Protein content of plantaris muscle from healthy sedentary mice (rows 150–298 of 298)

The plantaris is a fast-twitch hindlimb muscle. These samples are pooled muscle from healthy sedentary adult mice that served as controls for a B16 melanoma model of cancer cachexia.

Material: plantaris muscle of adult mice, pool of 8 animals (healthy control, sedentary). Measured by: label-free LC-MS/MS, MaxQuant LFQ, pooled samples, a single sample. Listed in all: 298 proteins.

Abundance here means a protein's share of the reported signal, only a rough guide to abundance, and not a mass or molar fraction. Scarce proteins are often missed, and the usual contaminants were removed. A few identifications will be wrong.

| Gene name | Description | Share (ppm) |
| --- | --- | --- |
| Smtnl2 | Smoothelin-like 2 | 200 |
| Atp5po | Oligomycin sensitivity conferral protein | 190 |
| Immt | MICOS complex subunit MIC60 | 190 |
| Cilp2 | Cartilage intermediate layer protein 2 | 190 |
| Acadm | Acyl-Coenzyme A dehydrogenase, medium chain | 190 |
| Hsp90ab1 | Heat shock protein 90 alpha (cytosolic), class B member 1 | 190 |
| Sptan1 | Spectrin alpha chain, non-erythrocytic 1 | 190 |
| Gpd2 | Glycerol-3-phosphate dehydrogenase | 180 |
| Anxa2 | Annexin | 180 |
| Capza2 | F-actin-capping protein subunit alpha | 180 |
| Atp2a1 | ATPase, Ca++ transporting, cardiac muscle, fast twitch 1 | 180 |
| Serpinb6a | Serpin B6 | 170 |
| Pdpr | Pyruvate dehydrogenase phosphatase regulatory subunit | 170 |
| Anp32a | Acidic leucine-rich nuclear phosphoprotein 32 family member | 170 |
| Lamc1 | Laminin subunit gamma-1 | 160 |
| Gm13646 | Histone H2B | 160 |
| Phb1 | Prohibitin | 160 |
| Hibch | 3-hydroxyisobutyryl-CoA hydrolase | 160 |
| Pmpca | Mitochondrial-processing peptidase subunit alpha | 160 |
| Prdx1 | Peroxiredoxin-1 | 160 |
| Myh10 | Myosin-10 | 150 |
| Asph | Aspartyl/asparaginyl beta-hydroxylase | 150 |
| Ndufs5 | NADH dehydrogenase [ubiquinone] iron-sulfur protein 5 | 140 |
| Pccb | Propionyl-CoA carboxylase beta chain, mitochondrial | 140 |
| Hagh | Hydroxyacylglutathione hydrolase, mitochondrial | 140 |
| Myl4 | Myosin, light polypeptide 4 | 140 |
| Vdac3 |  | 140 |
| Syncrip | Synaptotagmin binding, cytoplasmic RNA interacting protein | 140 |
| Cct6a |  | 140 |
| Acp1 | Low molecular weight phosphotyrosine protein phosphatase | 130 |
| Cct8 | T-complex protein 1 subunit theta | 120 |
| Smtn | Smoothelin | 120 |
| Pzp |  | 120 |
| Hnrnph1 | Heterogeneous nuclear ribonucleoprotein H1 | 120 |
| Pdlim1 | PDZ and LIM domain 1 (elfin) | 120 |
| Hsp90aa1 | Heat shock protein 90, alpha (cytosolic), class A member 1 | 120 |
| Trdn | Triadin | 120 |
| Apoo | MICOS complex subunit Mic26 | 110 |
| Mpst | 3-mercaptopyruvate sulfurtransferase | 110 |
| Psmc2 | 26S proteasome regulatory subunit 7 | 110 |
| Gstm1 | Glutathione S-transferase | 100 |
| Diap1 |  | 100 |
| Pdia6 | Protein disulfide-isomerase A6 | 98 |
| Rpl10 | Ribosomal protein 10 | 96 |
| Kif5b | Kinesin-like protein | 96 |
| Myo18a | Unconventional myosin-XVIIIa | 95 |
| Atp5mf | ATP synthase F(0) complex subunit f, mitochondrial | 94 |
| Ppp2r1b | Protein phosphatase 2, regulatory subunit A, beta | 91 |
| Jsrp1 | Junctional sarcoplasmic reticulum protein 1 | 91 |
| Psmd12 | Proteasome (prosome, macropain) 26S subunit, non-ATPase, 12 | 91 |
| Casq2 | Calsequestrin | 90 |
| Ech1 | Enoyl coenzyme A hydratase 1, peroxisomal | 89 |
| Cmbl | Carboxymethylenebutenolidase homolog | 89 |
| Gstm5 | Glutathione S-transferase, mu 5 | 88 |
| Anxa11 | Annexin | 87 |
| Ehbp1l1 | EH domain binding protein 1-like 1 | 83 |
| Gm5422 |  | 82 |
| Ptgr2 | Prostaglandin reductase 2 | 82 |
| Aimp2 | Aminoacyl tRNA synthase complex-interacting multifunctional protein 2 | 79 |
| Impa1 | Inositol-1-monophosphatase | 78 |
| Myh6 |  | 77 |
| Cacna1s | Voltage-dependent L-type calcium channel subunit alpha-1S | 74 |
| Dnajb5 | DnaJ heat shock protein family (Hsp40) member B5 | 73 |
| Cltc | Clathrin heavy chain | 70 |
| Tnxb | Tenascin X | 68 |
| Rps3 | Small ribosomal subunit protein uS3 | 66 |
| Vdac2 | Non-selective voltage-gated ion channel VDAC2 | 64 |
| Gphn | Gephyrin | 62 |
| Prph | Peripherin | 59 |
| Phb2 | Prohibitin | 59 |
| Dpysl3 | Dihydropyrimidinase-like 3 | 59 |
| V9GXC1 |  | 56 |
| Spr | Sepiapterin reductase | 55 |
| Rpl7 | Large ribosomal subunit protein uL30 | 52 |
| Crat | Carnitine O-acetyltransferase | 51 |
| Chchd3 | Coiled-coil-helix-coiled-coil-helix domain containing 3 | 51 |
| Smyd1 | [histone H3]-lysine(4) N-trimethyltransferase | 49 |
| Dctn1 | Dynactin 1 | 48 |
| Rap1gds1 | Rap1 GTPase-GDP dissociation stimulator 1 | 48 |
| Map2k2 | Dual specificity mitogen-activated protein kinase kinase 2 | 46 |
| Ndufa11 | NADH dehydrogenase [ubiquinone] 1 alpha subcomplex subunit 11 | 44 |
| Usp14 | Ubiquitin carboxyl-terminal hydrolase | 43 |
| Gm9755 | Elongation factor Tu | 42 |
| Rps28 | Small ribosomal subunit protein eS28 | 41 |
| Dmd | Dystrophin Dp71a | 40 |
| Gapdh | Glyceraldehyde-3-phosphate dehydrogenase | 40 |
| Clip1 | CAP-GLY domain containing linker protein 1 | 40 |
| Ide |  | 39 |
| C1qbp | Complement component 1 Q subcomponent-binding protein, mitochondrial | 38 |
| Pklr | Pyruvate kinase | 36 |
| Atl2 | Atlastin GTPase 2 | 34 |
| Aifm1 | Apoptosis-inducing factor 1, mitochondrial | 34 |
| Psmc5 | Protease (prosome, macropain) 26S subunit, ATPase 5 | 32 |
| Nefm | Neurofilament medium polypeptide | 31 |
| Mbp |  | 30 |
| Hnrnpm | Heterogeneous nuclear ribonucleoprotein M | 29 |
| Art3 | NAD(P)(+)--arginine ADP-ribosyltransferase | 28 |
| Ldhb | L-lactate dehydrogenase | 27 |
| Mettl26 | Methyltransferase-like 26 | 27 |
| Cbx3 | Cbx3 protein | 26 |
| Col6a2 | Collagen, type VI, alpha 2 | 26 |
| Hk2 | Hexokinase-2 | 25 |
| Cfl1 |  | 24 |
| Prdx2 | Peroxiredoxin-2 | 23 |
| Akr1b1 | Aldo-keto reductase family 1 member B | 23 |
| Nsfl1c | NSFL1 cofactor p47 | 21 |
| Capza1 | F-actin-capping protein subunit alpha | 21 |
| Strn3 | Striatin-3 | 21 |
| Eef1a1 | Eukaryotic translation elongation factor 1 alpha 1 | 20 |
| Synpo2 | Synaptopodin-2 | 19 |
| Cct3 | T-complex protein 1 subunit gamma | 18 |
| Fech | Ferrochelatase, mitochondrial | 18 |
| Bcat2 | Branched-chain-amino-acid aminotransferase | 18 |
| Mpz | Myelin protein P0 | 18 |
| Atp5f1a | ATP synthase F1 subunit alpha | 17 |
| Mbnl1 | Muscleblind like splicing regulator 1 | 17 |
| Ppp1r12b | Protein phosphatase 1 regulatory subunit | 17 |
| Ndufb5 | NADH dehydrogenase [ubiquinone] 1 beta subcomplex subunit 5, mitochondrial | 15 |
| Sptb | Spectrin beta chain | 15 |
| Eci2 | Enoyl-CoA delta isomerase 2 | 15 |
| Coq9 | Ubiquinone biosynthesis protein | 14 |
| Fus | RNA-binding protein FUS | 14 |
| Cops7a | COP9 signalosome subunit 7A | 13 |
| Nrap | Nebulin-related-anchoring protein | 13 |
| Cmya5 | Cardiomyopathy-associated protein 5 | 13 |
| Pfn2 | Profilin | 12 |
| Paics | phosphoribosylaminoimidazolesuccinocarboxamide synthase | 12 |
| Gm5160 | Peptidyl-prolyl cis-trans isomerase | 11 |
| Acads |  | 11 |
| Ndufv2 | NADH:ubiquinone oxidoreductase core subunit V2 | 11 |
| Serpinb1a | Serine (or cysteine) peptidase inhibitor, clade B, member 1a | 9.9 |
| Serpina3n | Serine (or cysteine) peptidase inhibitor, clade A, member 3N | 9.6 |
| Aimp1 | Aminoacyl tRNA synthetase complex-interacting multifunctional protein 1 | 9.6 |
| Synpo | Synaptopodin | 9 |
| Mars1 | Methionine--tRNA ligase, cytoplasmic | 7.8 |
| Bdh1 | D-beta-hydroxybutyrate dehydrogenase, mitochondrial | 7.6 |
| Ighg2b | Immunoglobulin heavy constant gamma 2B | 7.5 |
| Yars1 | Tyrosine--tRNA ligase | 7.4 |
| Ighg1 | Immunoglobulin heavy constant gamma 1 (G1m marker) | 7.3 |
| Ddt | D-dopachrome decarboxylase | 6.8 |
| Tln2 | Talin 2 | 6.7 |
| Echs1 |  | 6.6 |
| Lmna | Lamin A | 6.4 |
| Map4 | Microtubule-associated protein | 5.6 |
| Marc2 |  | 3.9 |
| Pacsin3 | Protein kinase C and casein kinase substrate in neurons 3 | 3.4 |
| Ywhab | Tyrosine 3-monooxygenase/tryptophan 5-monooxygenase activation protein, beta polypeptide | 3.4 |
| Dync1i2 | Cytoplasmic dynein 1 intermediate chain 2 | 2.4 |
| Cald1 | Caldesmon 1 | 1.7 |